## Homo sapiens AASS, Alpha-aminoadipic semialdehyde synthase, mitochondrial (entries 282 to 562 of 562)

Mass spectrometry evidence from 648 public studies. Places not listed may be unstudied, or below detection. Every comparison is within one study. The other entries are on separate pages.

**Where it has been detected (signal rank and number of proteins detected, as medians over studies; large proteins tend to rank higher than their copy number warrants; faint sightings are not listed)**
KG-1a cells — #3400 of 6000 (1 study)
skin-derived mast cells — #2800 of 4100 (1 study)
EA.hy926 cells — #3900 of 7900 (2 studies, 3600 to 4100)
keratinocytes — #3100 of 4900 (1 study)
HT-1080 cells — #4100 of 8500 (2 studies, 3300 to 4800)
mobilized peripheral blood CD34+ cells — #4000 of 8300 (1 study)
Hs 578T cells — #3400 of 5800 (1 study)
temporal cortex — #2900 of 4300 (1 study)
pancreatic islets — #3400 of 5800 (2 studies, 2700 to 4000)
T-ALL cells — #3900 of 7500 (1 study)
MOLT-4 cells — #3300 of 5600 (2 studies, 2800 to 3900)
OKF6/TERT1 cells — #2900 of 4100 (1 study)
BJ-5ta cells — #3600 of 6400 (1 study)
coronary artery endothelial cells — #3100 of 4800 (1 study)
KM12SM cells — #3700 of 6700 (1 study)
cancer cell lines — #3800 of 7300 (1 study)
trophectoderm-like cells — #4200 of 8600 (1 study)
Jurkat cells — #3800 of 7200 (8 studies, middle half 3600 to 4200)
pancreatic tumor — #4100 of 8200 (2 studies, 3400 to 4800)
adrenal gland — #3800 of 6900 (2 studies, 3700 to 4000)
LS174T cells — #3600 of 6000 (1 study)
medulloblastoma tumor — #4200 of 8300 (1 study)
U2OS cells — #4000 of 7400 (9 studies, middle half 4000 to 4300)
HCT116 cells — #4600 of 9900 (2 studies, 3600 to 5700)
143B cells — #3100 of 4500 (1 study)
breast tumor — #3200 of 4600 (1 study)
KM12L4a cells — #3500 of 5600 (1 study)
brain microvascular endothelial cells — #3800 of 6500 (2 studies, 3500 to 4100)
BT40 cells — #3200 of 4600 (1 study)
LPS141 cells — #3800 of 6600 (1 study)
liver sinusoidal endothelial cells — #3900 of 6800 (1 study)
prostate cancer cells — #4600 of 9600 (1 study)
HFF-1 cells — #4000 of 7200 (2 studies, 3700 to 4300)
MD55A3 cells — #4200 of 7700 (1 study)
ovarian tumor — #4200 of 7700 (2 studies, 4000 to 4400)
U-87 MG cells — #4100 of 7400 (3 studies, 2000 to 4600)
prostate cancer organoids — #4000 of 7100 (1 study)
AMO-1 cells — #3500 of 5300 (1 study)
cervical squamous cell carcinoma cells — #3900 of 6300 (1 study)
OVCAR-8 cells — #4000 of 6600 (1 study)
KM12C cells — #4000 of 6800 (1 study)
mammary xenograft tumor (Homo sapiens with Mus musculus) — #4400 of 8100 (1 study)
colon organoids — #4300 of 7500 (1 study)
QBI-293 cells — #4100 of 7000 (1 study)
hippocampus — #3600 of 5300 (1 study)
HFFF-TERT fibroblasts (Homo sapiens with human cytomegalovirus) — #3800 of 5800 (1 study)
HMC3 cells — #4600 of 8200 (1 study)
SCaBER cells — #3700 of 5400 (1 study)
BT-20 cells — #4600 of 8100 (1 study)
K562 cells — #4600 of 8200 (2 studies, 4300 to 4900)
SUM159PT cells — #4300 of 7200 (1 study)
SNU-423 cells — #4200 of 6600 (1 study)
PC-3 cells — #4400 of 7200 (2 studies, 4100 to 4700)
IMR-90 cells — #4500 of 7500 (1 study)
PEO1 cells — #4100 of 6300 (1 study)
MDA-MB-468 cells — #5500 of 11000 (1 study)
dermal fibroblasts — #4000 of 5900 (3 studies, 3100 to 4500)
VL-17A cells — #4100 of 6100 (1 study)
BLM cells — #4700 of 7700 (1 study)
SKM-1 cells — #4100 of 6000 (1 study)
fibroblasts (Homo sapiens with Murine respirovirus) — #4600 of 7300 (1 study)
Hep3B2.1-7 cells — #4400 of 6600 (1 study)
LM2 cells — #4800 of 7400 (1 study)
SK-MEL-147 cells — #5100 of 8000 (1 study)
NCI-H1975 cells — #5100 of 7900 (1 study)
A2780 cells — #5000 of 7600 (2 studies, 4600 to 5300)
LNCaP AI cells — #4700 of 6700 (1 study)
HaCaT cells — #5500 of 9000 (2 studies, 5300 to 5800)
liver metastasis — #4900 of 7000 (1 study)
SW620 cells — #5200 of 7900 (1 study)
MV4-11 cells — #5100 of 7400 (1 study)
colorectal tumor — #6500 of 10000 (1 study)
iPSC-derived macrophages — #6300 of 9100 (1 study)
SNU-C5 cells (Homo sapiens with Escherichia coli) — #6400 of 9100 (1 study)

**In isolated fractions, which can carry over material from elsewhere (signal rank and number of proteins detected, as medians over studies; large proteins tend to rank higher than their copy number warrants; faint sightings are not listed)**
induced pluripotent stem cells, mitochondria-enriched membranes — #26 of 3300 (1 study)
liver, mitochondria — #10 of 480 (1 study)
iPSC-derived cortical neurons, insoluble fraction — #120 of 3200 (1 study)
liver, low-speed pellet — #360 of 3600 (1 study)
U2OS cells, mitochondria — #290 of 2100 (1 study)
HEK293 cells, mitochondria — #380 of 2900 (7 studies, 240 to 1700)
hippocampus, lysis buffer extract — #510 of 4300 (1 study)
retinal pigment epithelium, mitochondria-enriched fraction — #580 of 4100 (1 study)
retina, RIPA buffer extract — #720 of 4600 (1 study)
HAP1 cells, mitochondria — #590 of 2700 (1 study)
HepG2 cells, mitochondria — #480 of 1700 (1 study)
liver, RIPA-soluble fraction — #630 of 2200 (1 study)
HEK293T cells, mitochondria — #770 of 2800 (2 studies, 740 to 800)
U2OS cells, mitochondrial membranes — #900 of 3600 (1 study)
naive pluripotent stem cells, chromatin — #1200 of 5600 (1 study)
kidney organoids, cellular fraction — #1000 of 4100 (1 study)
HEK293 cells, soluble fraction — #1200 of 4300 (1 study)
glioblastoma cells, mitochondria-associated membranes — #1700 of 7500 (1 study)

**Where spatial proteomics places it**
mitochondrion — Flp-In 293 cells, MRC-5 cells, fibroblasts, HFFF2 cells, U2OS cells, liver, HEK293 cells, SGBS adipocytes, iNeurons, iPSC-CMs

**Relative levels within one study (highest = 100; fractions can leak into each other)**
central nervous system cancer cell lines 100, bone cancer cell lines 74, esophagus cancer cell lines 62, skin cancer cell lines 61, down to haematopoietic and lymphoid cancer cell lines 18
HCC1187 cells 100, HCC1569 cells 23, BT-549 cells 21, HCC1937 cells 16, down to MCF7 cells 12
CAL-51 cells 100, MDA-MB-157 cells 47, T47D cells 27, BT-20 cells 25, down to HCC1419 cells 15
MDA-MB-231 cells 100, SUM185PE cells 60, MDA-MB-453 cells 31, HCC2157 cells 21, down to MDA-MB-468 cells 17
induced pluripotent stem cells 100, neural progenitor cells 1, cortical neurons 1
hepatocytes 100, Kupffer cells 7, hepatic stellate cells 1, liver sinusoidal endothelial cells 1
induced pluripotent stem cells 100, embryoid bodies 28, foreskin fibroblasts 11
induced pluripotent stem cells 100, RKO cells 17, HT-29 cells 9
embryonic stem cells 100, embryoid bodies 77, foreskin fibroblasts 31
embryonic stem cells 100, embryoid bodies 47, foreskin fibroblasts 32
RS4;11 cells cell surface 100, TOM-1 cells cell surface 67, SEM cells cell surface 63, SUP-B15 cells cell surface 48, down to BV-173 cells cell surface 15
RS4;11 cells 100, HEL92.1.7 cells 19, KG-1a cells 13, SKM-1 cells 8, down to NB4 cells 2
SK-MEL-3 cells 100, G-361 cells 91, A375 cells 45, RPMI-7951 cells 45, down to SK-MEL-1 cells 30
Kasumi-2 cells 100, Kasumi-9 cells 77, SEM cells 76, P30-OHKUBO cells 62, down to COG-LL-394h cells 7
KYSE-270 cells 100, SU.86.86 cells 66
embryonic stem cells 100, 2102Ep cells 9, foreskin fibroblasts 1
induced pluripotent stem cells 100, iPSC-derived endothelial cells 13, HUVEC 7
HEK293T cells 100, SK-N-AS cells 47, Jurkat cells 46, CAL-33 cells 11
HEK293T cells 100, RPE1 cells 59, U2OS cells 37, HCT116 cells 9
HepG2 cells 100, PH5CH hepatocytes 73, SNU-182 cells 69, HuH-6 cells 57, down to HuH-1 cells 13
SK-MEL-2 cells 100, LPS141 cells 37, BLM cells 29, NCI-H1975 cells 25, down to Jurkat cells 11
RKO cells 100, HEK293 cells 68, HepG2 cells 48, LNCaP cells 42, down to MCF7 cells 1
HepG2 cells 100, PH5CH cells 72, SNU-182 cells 69, Huh-6 cells 57, down to HuH-1 cells 13
astrocytes 100, GIN31 cells 58, GIN28 cells 34, GIN8 cells 30
astrocytes membranes 100, GIN31 cells membranes 59, GIN8 cells membranes 35, GIN28 cells membranes 35
fractions of neural stem cells: cytosol 100, whole 88, nucleus 23
fractions of MDA-MB-231 cells: motile vesicles 100, blebbisomes 49, large extracellular vesicles 9, small extracellular vesicles 7

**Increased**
osteogenic induction for 14 days vs growth medium (day 0), mock control cells [human ASC/TERT1 adipose-derived mesenchymal stem cells carrying an empty vector]: 1.9-fold (n=3)
adipogenic differentiation (14 days) vs undifferentiated [human bone marrow-derived mesenchymal stromal cells expanded in culture]: 4.5-fold (n=5)
100 µM paraquat (24 h) vs untreated [primary human brain microvascular endothelial cells expanded in culture]: 1.6-fold (n=3)
30 days of differentiation vs undifferentiated stem cells [human neocortex-derived neuroepithelial stem cell cultures]: 1.8-fold (n=3)
60 days of differentiation vs undifferentiated stem cells [human neocortex-derived neuroepithelial stem cell cultures]: 2.6-fold (n=3)
90 days of differentiation vs undifferentiated stem cells [human neocortex-derived neuroepithelial stem cell cultures]: 2.5-fold (n=3)
120 days of differentiation vs undifferentiated stem cells [human neocortex-derived neuroepithelial stem cell cultures]: 2.3-fold (n=2)
rosiglitazone vs solvent control [adipocytes differentiated in culture from stromal vascular fraction cells of human subcutaneous adipose tissue]: 2.2-fold (n=7)
gefitinib-resistant HCC827/GR vs parental HCC827 [human HCC827 lung adenocarcinoma cells]: quantified only in GR resistant (n=3)
narciclasine (24 h) vs DMSO [human HMC3 microglial cells]: 1.8-fold (n=3)
Torin2 (24 h) vs DMSO [human HMC3 microglial cells]: 1.8-fold (n=3)
serum starvation (0.01% FBS, 1 day) vs complete medium [proliferative early-passage human IMR90 lung fibroblasts]: 2.1-fold (n=3)
ATG12 knockout vs wild type [day-12 induced neurons derived from human H9 embryonic stem cells]: 1.5-fold (n=3)
iPSC 201B7 vs parental dermal fibroblasts [human induced pluripotent stem cells 201B7 vs human dermal fibroblasts HDF1388 in culture]: 8.4-fold (n=3)
lesional psoriasis skin vs healthy control skin [laser-microdissected inner epidermis (excluding stratum corneum) of human skin biopsies]: 2.4-fold (n=8)
day 60 vs day 5 of maturation, wild type [human iPSC-derived cardiomyocytes]: 1.7-fold (n=3)
imatinib-resistant ImR vs parental K562, both drug-free [human K562 chronic myeloid leukemia cells and their imatinib-resistant derivative ImR]: 6.3-fold (n=4)
differentiation day 1 (24 h) vs proliferating myoblasts (day -1) [immortalized human KM155C25 skeletal muscle satellite cells]: 1.5-fold (n=3)
differentiation day 2 (48 h) vs proliferating myoblasts (day -1) [immortalized human KM155C25 skeletal muscle satellite cells]: 1.8-fold (n=3)
differentiation day 3 (72 h) vs proliferating myoblasts (day -1) [immortalized human KM155C25 skeletal muscle satellite cells]: 1.9-fold (n=3)
differentiation day 4 (96 h) vs proliferating myoblasts (day -1) [immortalized human KM155C25 skeletal muscle satellite cells]: 2-fold (n=3)
hepatocellular carcinoma vs intrahepatic cholangiocarcinoma on normal liver [fresh-frozen tumour tissue from patients with liver or bile duct cancers]: 24-fold (n=6)
LNCaP prostate cancer cells vs benign RWPE-1 cells, both in MEM [human LNCaP prostate cancer cells vs human RWPE-1 benign prostate epithelial cells]: 3.4-fold (n=3)
10 nM R1881 vs ethanol vehicle [human LNCaP cells grown in charcoal-stripped serum medium]: 2-fold (n=3)
compound T (48 h) vs DMSO [human LNCaP cells]: 1.8-fold (n=3)
tamoxifen-resistant (TAMR) cells with 4-hydroxytamoxifen vs parental cells in normal medium [human MCF7 breast cancer cells]: quantified only in TAMR (n=3)
palbociclib (7 days) vs DMSO, in serum-containing medium [human MDA-MB-231 breast cancer cells]: 1.3-fold (n=2)
palbociclib (7 days) vs DMSO, serum-free medium for the last 24 h [human MDA-MB-231 breast cancer cells]: 1.3-fold (n=3)
radioresistant vs parental (radiosensitive) [human MDA-MB-231 triple-negative breast cancer cells]: 3.4-fold (n=3)
pomalidomide (24 h) vs DMSO [human MM.1S multiple myeloma cells]: 1.4-fold (n=2)
YKL-06-102 (24 h) vs DMSO [human MM.1S multiple myeloma cells]: 1.8-fold (n=2)
E14 (1 µM, 18 h) vs DMSO [human MM.1S multiple myeloma cells]: 1.8-fold (n=4)
500 nM brequinar (7 days) vs DMSO [human PaTu-8902 pancreatic cancer cells]: 1.6-fold (n=3)
5 uM brequinar (7 days) vs DMSO [human PaTu-8902 pancreatic cancer cells]: 1.7-fold (n=3)
5 uM brequinar (24 h) vs DMSO [human PaTu-8988T pancreatic cancer cells]: 1.3-fold (n=3)
STAU1 knockdown vs control [human RD embryonal rhabdomyosarcoma cells]: 1.6-fold (n=3)
day 8 vs day 0 of neuronal induction, 2D culture [human ReNcell neural stem cells differentiated into neurons]: 1.4-fold (n=2)
day 18 vs day 0 of neuronal induction, 2D culture [human ReNcell neural stem cells differentiated into neurons]: 1.6-fold (n=2)
day 8 vs day 0 of neuronal induction, 3D culture [human ReNcell neural stem cells differentiated into neurons]: 1.6-fold (n=2)
day 18 vs day 0 of neuronal induction, 3D culture [human ReNcell neural stem cells differentiated into neurons]: 1.8-fold (n=2)
heterozygous USP7 knockout vs wild type, undifferentiated [human SH-SY5Y neuroblastoma cells]: 5.1-fold (n=3)
heterozygous USP7 knockout vs wild type, differentiated [human SH-SY5Y neuroblastoma cells]: 5.3-fold (n=3)
long-term endurance training vs untrained, in women [vastus lateralis skeletal muscle of adult women]: 1.4-fold (n=8)
FB23-2 (8 µM, 24 h) vs DMSO [patient-derived SU-DIPGXIII diffuse midline glioma cells]: 1.7-fold (n=3)
semantic dementia vs non-demented controls [laser-microdissected grey matter of temporal cortex from human post-mortem brain]: 1.7-fold (n=22)
CPSF6 knockdown vs non-silencing control, both at 39 °C [human U-2 OS osteosarcoma cells]: 1.9-fold (n=4)

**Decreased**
BRAF-inhibitor-resistant A375R vs parental A375, both DMSO-treated [BRAF-inhibitor-resistant human A375R melanoma cells selected with PLX4032 vs human A375 melanoma cells]: 1.6-fold (n=4)
adrenocortical tumour vs normal adrenal tissue [adrenal gland tissue from children]: 1.5-fold (n=32)
EBV infection (2 days) vs uninfected [primary B cells isolated from human peripheral blood and cultured]: 1.5-fold (n=3)
EBV infection (4 days) vs uninfected [primary B cells isolated from human peripheral blood and cultured]: 2.5-fold (n=3)
EBV infection (7 days) vs uninfected [primary B cells isolated from human peripheral blood and cultured]: 3.4-fold (n=3)
EBV infection (14 days) vs uninfected [primary B cells isolated from human peripheral blood and cultured]: 3.9-fold (n=3)
EBV infection (28 days) vs uninfected [primary B cells isolated from human peripheral blood and cultured]: 4.8-fold (n=3)
triple-negative breast tumor vs matched adjacent non-tumor tissue [surgically resected breast tissue from patients with triple-negative breast cancer]: 2.7-fold (n=9)
BT-549 triple-negative breast cancer cells vs non-tumorigenic MCF-10A cells [human BT-549 breast cancer cells vs human MCF-10A breast epithelial cells]: 7.8-fold (n=9)
hESC-macrophage engraftment vs no macrophages, day 3 [engineered cardiac microtissues from human embryonic stem cell-derived cardiomyocytes and fibroblasts]: 2-fold (n=7)
hESC-macrophage engraftment vs no macrophages, day 14 [engineered cardiac microtissues from human embryonic stem cell-derived cardiomyocytes and fibroblasts]: 2.3-fold (n=9)
day 25 vs day 0 of differentiation [human cerebral organoids derived from stem cells]: 3.8-fold (n=4)
day 43 vs day 0 of differentiation [human cerebral organoids derived from stem cells]: 5.4-fold (n=4)
day 70 vs day 0 of differentiation [human cerebral organoids derived from stem cells]: 5.8-fold (n=4)
day 120 vs day 0 of differentiation [human cerebral organoids derived from stem cells]: 5.6-fold (n=4)
cortical organoids (IDMA medium) vs undifferentiated iPSCs [10-week cortical organoids differentiated from human induced pluripotent stem cells vs human induced pluripotent stem cells (UCLiOO017-A-1 line)]: 13-fold (n=3)
cortical organoids (BrainPhys medium) vs undifferentiated iPSCs [10-week cortical organoids differentiated from human induced pluripotent stem cells vs human induced pluripotent stem cells (UCLiOO017-A-1 line)]: 10-fold (n=3)
embryoid bodies vs iPSCs [embryoid bodies differentiated from human hi12 iPSCs vs human hi12 induced pluripotent stem cells]: 3.6-fold (n=3)
embryoid body differentiation vs undifferentiated stem cells [embryoid bodies differentiated from human H9 embryonic stem cells vs human H9 embryonic stem cells]: 1.3-fold (n=3)
embryoid body differentiation vs undifferentiated stem cells [embryoid bodies differentiated from human HS980 embryonic stem cells vs human HS980 embryonic stem cells]: 2.2-fold (n=3)
invasive carcinoma vs FOXJ1-negative epithelium [laser-microdissected epithelial cells from human fallopian tube lesions and high-grade serous carcinoma]: 1.8-fold (n=6)
CB093 (24 h) vs DMSO [human HCT-116 colon cancer cells]: 1.8-fold (n=4)
NDUFS2 knockout vs wild type [human HEK293T cells]: 1.6-fold (n=3)
ATP5PD knockout vs wild type [human HEK293T cells]: 1.8-fold (n=3)
14 days on 3D PDMS scaffolds vs day 0 [CD34-positive hematopoietic stem cells from mobilized peripheral blood of healthy donors, expanded in vitro]: 1.7-fold (n=4)
day 12 of hepatogenic differentiation vs day 0 undifferentiated [human induced pluripotent stem cells undergoing hepatogenic differentiation]: 2.8-fold (n=4)
HNF4A DNA-binding domain deletion vs wild type, at day 9 [hepatic progenitor cells (day 9 of differentiation) derived from human embryonic stem cells]: 2.1-fold (n=4)
HNF4A DNA-binding domain deletion vs wild type, at day 16 [immature hepatocytes (day 16 of differentiation) derived from human embryonic stem cells]: 2.6-fold (n=4)
PLD3 knockout vs wild type [human HMC3 microglia cells]: 1.5-fold (n=3)
NCGC-6782 (1 µM, 24 h) vs DMSO [human HT-1080 cells]: 1.5-fold (n=4)
hydrogen peroxide (2 h, lysed 24 h later) vs untreated [proliferative early-passage human IMR90 lung fibroblasts]: 1.5-fold (n=3)
induced hepatocytes vs iPSCs, both control [induced hepatocytes differentiated from human iPSCs in culture vs human induced pluripotent stem cells]: 2.3-fold (n=5)
Ngn2-induced neurons (18 days) vs hiPSCs [human hiPSC-derived Ngn2-induced neurons vs human hiPSCs]: 2.7-fold (n=2)
differentiation time point 10 vs time point 1 [human iPSC-derived NGN2-induced glutamatergic neurons]: 3.2-fold (n=2)
day 2 vs day 0 of neuronal differentiation [H9 human embryonic stem cells differentiating into induced neurons by NGN2 induction]: 1.6-fold (n=2)
day 4 vs day 0 of neuronal differentiation [H9 human embryonic stem cells differentiating into induced neurons by NGN2 induction]: 2.3-fold (n=2)
day 6 vs day 0 of neuronal differentiation [H9 human embryonic stem cells differentiating into induced neurons by NGN2 induction]: 2.8-fold (n=2)
day 8 vs day 0 of neuronal differentiation [H9 human embryonic stem cells differentiating into induced neurons by NGN2 induction]: 2.8-fold (n=2); this study has 2 more such comparisons
9 days of differentiation vs undifferentiated iPSCs [human iPSC-derived NGN2-induced glial-free excitatory neurons (igNeurons) differentiated from iPSCs]: 3.6-fold (n=3)
day 40 neurons vs undifferentiated iPSCs [human iPSC-derived NGN2-induced glial-free excitatory neurons (igNeurons) differentiated from iPSCs]: 16-fold (n=3)
iPSC-derived endothelial cells (day 21) vs undifferentiated iPSCs [human iPSC-derived endothelial cells vs human induced pluripotent stem cells]: 7.5-fold (n=3)
day 17 of differentiation vs day 0 [human induced pluripotent stem cells differentiated into keratinocytes in culture]: 9.3-fold (n=5)
passage 0 vs day 17 of differentiation [human induced pluripotent stem cells differentiated into keratinocytes in culture]: 1.9-fold (n=5)
day 3 of neuronal differentiation vs undifferentiated iPSCs [human KOLF2.1J iPSCs differentiated into neurons in culture]: 2-fold (n=5)
day 7 of neuronal differentiation vs undifferentiated iPSCs [human KOLF2.1J iPSCs differentiated into neurons in culture]: 2.4-fold (n=5)
day 10 of neuronal differentiation vs undifferentiated iPSCs [human KOLF2.1J iPSCs differentiated into neurons in culture]: 3.1-fold (n=5)
day 14 of neuronal differentiation vs undifferentiated iPSCs [human KOLF2.1J iPSCs differentiated into neurons in culture]: 4.4-fold (n=5); this study has 2 more such comparisons
day 1 vs day 0 of doxycycline-induced NGN3 differentiation [human NGN3-inducible iPSC-derived neurons (NGN3m line) differentiated in culture]: 1.7-fold (n=3)
day 3 vs day 0 of doxycycline-induced NGN3 differentiation [human NGN3-inducible iPSC-derived neurons (NGN3m line) differentiated in culture]: 2.9-fold (n=3)
day 5 vs day 0 of doxycycline-induced NGN3 differentiation [human NGN3-inducible iPSC-derived neurons (NGN3m line) differentiated in culture]: 2.4-fold (n=3)
day 4 of differentiation vs day 0 iPSCs [human Ff-I01 iPSCs differentiated into hepatocyte-like cells in 2D culture]: 3.8-fold (n=2)
day 7 of differentiation vs day 0 iPSCs [human Ff-I01 iPSCs differentiated into hepatocyte-like cells in 2D culture]: 3.7-fold (n=3)
day 9 of differentiation vs day 0 iPSCs [human Ff-I01 iPSCs differentiated into hepatocyte-like cells in 2D culture]: 2.7-fold (n=3)
day 11 of differentiation vs day 0 iPSCs [human Ff-I01 iPSCs differentiated into hepatocyte-like cells in 2D culture]: 1.7-fold (n=3)
day 21 of differentiation vs day 0 iPSCs [human Ff-I01 iPSCs differentiated into hepatocyte-like cells in 2D culture]: 1.5-fold (n=3)
HFrEF with right ventricular dysfunction vs non-failing donor hearts [left ventricular myocardium of human hearts]: 1.9-fold (n=10)
hepatocellular carcinoma tumor vs adjacent non-tumor tissue [liver tissue from patients with hepatocellular carcinoma]: 5.6-fold (n=124)
hepatocellular carcinoma tumor vs matched adjacent non-tumor tissue [liver tissue of hepatocellular carcinoma patients]: 7.3-fold (n=8)
lymphocyte-rich hepatocellular carcinoma vs adjacent normal tissue [formalin-fixed paraffin-embedded liver tissue from patients with hepatocellular carcinoma]: 4.1-fold (n=13)
hepatocellular carcinoma tumor vs adjacent non-tumorous liver [immune cell-depleted cell pellets (tumor, hepatocyte and stromal cells) from liver tissue of patients with hepatocellular carcinoma]: 2.9-fold (n=29)
severe alcohol-related hepatitis vs healthy liver [RIPA-soluble protein fraction of human liver tissue]: 2-fold (n=11)
lung adenocarcinoma vs squamous cell carcinoma [formalin-fixed paraffin-embedded non-small cell lung cancer tissue]: 2.5-fold (n=14)
MDA-MB-231 triple-negative breast cancer cells vs non-tumorigenic MCF-10A cells [human MDA-MB-231 breast cancer cells vs human MCF-10A breast epithelial cells]: 1.7-fold (n=9)
differentiation time point 10 vs time point 1 [human iPSC-derived patterned motor neurons]: 4.5-fold (n=2)
neural progenitor cells vs pluripotent stem cells [neural progenitor cells differentiated from human induced pluripotent stem cells vs human induced pluripotent stem cells]: 190-fold (n=6)
day 21 neural stem cells vs day 0 iPSCs [3D neural stem cell spheroids derived from human SBAD2 iPSCs by neural induction vs human SBAD2 induced pluripotent stem cells]: 8.5-fold (n=5)
JNJ-64619178 plus indisulam (96 h) vs DMSO [human PSN1 pancreatic cancer cells]: 1.6-fold (n=8)
enlarged cells vs contact-inhibited cells, both in palbociclib for 6 days [human RPE1 cells arrested in G1 with palbociclib]: 1.7-fold (n=3)
differentiated vs undifferentiated, wild type [human SH-SY5Y neuroblastoma cells]: 1.6-fold (n=3)
4 days vs 0 min of differentiation [human pluripotent stem cells differentiating into cerebral organoids]: 1.5-fold (n=4)
8 days vs 0 min of differentiation [human pluripotent stem cells differentiating into cerebral organoids]: 1.7-fold (n=4)
MZ1-resistant vs parental [human SUM159 breast cancer cells]: 7.2-fold (n=4)
temozolomide for 6 days vs untreated [human U251 glioblastoma cells under continuous temozolomide treatment]: 1.6-fold (n=5)

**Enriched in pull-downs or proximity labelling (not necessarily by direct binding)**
wild-type envelope pull-down vs control pull-down [anti-FLAG pull-downs from human HaCaT keratinocytes expressing FLAG-tagged dengue virus envelope protein]: quantified only in HaCaT WT E (n=3)
GFP-METTL9 pull-down vs GFP alone [GFP-Trap pull-downs from human HEK-293 T-REx Flp-In cells]: 7.1-fold (n=3)
wild-type GCase pull-down vs empty vector control [anti-FLAG pull-downs from human Flp-In T-REx HEK293 cells inducibly expressing V5-FLAG-tagged GCase or empty vector]: 6.9-fold (n=2)
E326K GCase pull-down vs empty vector control [anti-FLAG pull-downs from human Flp-In T-REx HEK293 cells inducibly expressing V5-FLAG-tagged GCase or empty vector]: 6.9-fold (n=2)
L444P GCase pull-down vs empty vector control [anti-FLAG pull-downs from human Flp-In T-REx HEK293 cells inducibly expressing V5-FLAG-tagged GCase or empty vector]: 7.5-fold (n=2)
MTS-APEX2 labelling pull-down vs negative control [streptavidin pull-downs of biotin-labelled proteins from human HEK293 cells expressing mitochondrial matrix-targeted APEX2]: 19-fold (n=3)
RAB5C-SAMM50 split-TurboID vs SAMM50 C-terminal half alone, steady state [streptavidin pull-downs of biotinylated proteins from human HEK293 cells expressing split-TurboID constructs]: quantified only in RAB5C-SAMM50 split (n=3)
alkyne probe ABP816 pull-down vs DMSO [streptavidin pull-downs of probe-labelled HEK293 cell lysate]: 2.1-fold (n=3)
YAP1 antibody IP in parental cells vs YAP1 antibody IP in YAP1 knockout cells [endogenous immunopurifications from human HEK293A cells]: 7-fold (n=3)
anti-TOMM20 antibody vs control IgG [antibody-guided proximity-labeling pull-downs from human HEK293T cells]: 7-fold (n=3)
MBD3-3xFLAG pull-down vs untagged control pull-down [anti-FLAG pull-downs from nuclear extract of human induced pluripotent stem cells]: quantified only in MBD3-FLAG (n=3)
Flag-UBL3 pull-down vs Flag empty vector [anti-FLAG pull-downs from human MDA-MB-231 cells]: quantified only in Flag-UBL3 (n=3)
STAT1-TurboID vs TurboID-GFP, both with IFN-α2 for 20 min [streptavidin pull-downs of biotinylated proteins from human MRC-5/hTERT lung fibroblasts expressing TurboID fusions]: quantified only in STAT1 20 min (n=3)
MFN2 pull-down vs IgG control pull-down, in wild-type cells [anti-MFN2 immunoprecipitations from human MShef11 embryonic stem cells vs anti-IgG control immunoprecipitations from human MShef11 embryonic stem cells]: 5.9-fold (n=3)
miniTurbo-mCherry-p62 proximity labelling vs mCherry-p62 without miniTurbo [streptavidin pull-downs of biotinylated proteins from human RPE1 cells stably expressing mCherry-p62]: 4-fold (n=4)
HA-FLAG-CCNF pull-down vs HA-FLAG-TBC1D7 pull-down [anti-HA pull-downs from human SH-SY5Y cells stably expressing HA-FLAG-tagged proteins]: 5.4-fold (n=3)
YFP-PML pull-down vs wild-type control pull-down, both untreated [anti-GFP nanobody pull-downs from nuclear extracts of human U2OS cells]: quantified only in YFP-PML untreated (n=4)
YFP-PML pull-down vs wild-type control pull-down, both treated with 1 uM arsenic for 2 h [anti-GFP nanobody pull-downs from nuclear extracts of human U2OS cells]: quantified only in YFP-PML arsenic (n=4)
TurboID-MAFG proximity labeling vs TurboID-NLS control [streptavidin pull-downs of biotinylated proteins from human WM164 melanoma cells expressing TurboID]: 2.4-fold (n=3)

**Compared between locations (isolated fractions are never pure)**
embryonal carcinoma cells vs foreskin fibroblasts [Homo sapiens]: 30-fold higher (n=3)
membrane/organelle fraction vs cytosol, resting cells [Homo sapiens CD4+ T cells]: 2.8-fold higher (n=3)
isolated cerebral vessels vs bulk cortical tissue [cortical brain tissue of healthy adult humans]: 4.7-fold higher (n=4)
embryonic stem cells vs foreskin fibroblasts [Homo sapiens]: 400-fold higher (n=3)
fibroblasts vs embryonic stem cells [Homo sapiens]: 5.2-fold lower (n=3)
fibroblasts vs iPSCs [Homo sapiens]: 8.8-fold lower (n=3)
foreskin fibroblasts vs H9 embryonic stem cells [Homo sapiens]: 3.2-fold lower (n=3)
foreskin fibroblasts vs HS980 embryonic stem cells [Homo sapiens]: 3.1-fold lower (n=3)
nuclear fraction vs cytoplasmic fraction [Homo sapiens HEK293F cells]: quantified only in cytoplasm input (n=4)
hepatic stellate cells vs hepatocytes [Homo sapiens]: 86-fold lower (n=3)
HLE cells vs PH5CH hepatocytes [Homo sapiens]: 4.1-fold lower (n=3)
HT-29 cells vs iPSCs [Homo sapiens]: 11-fold lower (n=3)
HUVECs vs iPSCs [Homo sapiens]: 14-fold lower (n=3)
hiPS cells vs HEK293 cells, both carrying inducible KRAB-dCas9 [Homo sapiens]: 16-fold higher (n=3)
neurites vs somata, wild-type ZNF804A [Homo sapiens iPSC-derived cortical neurons]: 1.8-fold lower (n=5)
liver sinusoidal endothelial cells vs hepatocytes [Homo sapiens]: 190-fold lower (n=3)
MoVes vs small EVs [extracellular vesicles from human MDA-MB-231 breast cancer cells]: 15-fold higher (n=3)
nucleus vs whole cell input [human neural stem cells]: 3.8-fold lower (n=4)
nucleus vs cytosol [human neural stem cells]: 4.4-fold lower (n=4)
hSYN1::dTomato+ neurons vs SOX2::EGFP+ progenitors at day 120 [Homo sapiens]: 1.5-fold lower (n=3)
islets vs exocrine tissue, non-pregnant [Homo sapiens]: 1.6-fold lower (n=6)
RKO cells vs iPSCs [Homo sapiens]: 5.8-fold lower (n=3)
RS4;11 B-ALL cells vs EBV B lymphoblastoid cells [Homo sapiens cell surface]: 5.2-fold higher (n=3)